## SPTLC1 – Serine palmitoyltransferase long chain base subunit 1, Callithrix jacchus

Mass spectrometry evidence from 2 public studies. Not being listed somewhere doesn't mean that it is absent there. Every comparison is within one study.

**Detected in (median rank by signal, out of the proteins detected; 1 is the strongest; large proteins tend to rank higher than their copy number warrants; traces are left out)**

- testis: rank 1000 of 2500 (1 study)
- testicular peritubular cells: rank 1300 of 2200 (1 study)

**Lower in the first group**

- immortalized marmoset testicular peritubular cells (iMKTPC) in culture; bleomycin (25 µg/ml, 24 h, analysed after 10 days) vs DMSO vehicle: 1.8x (n=4)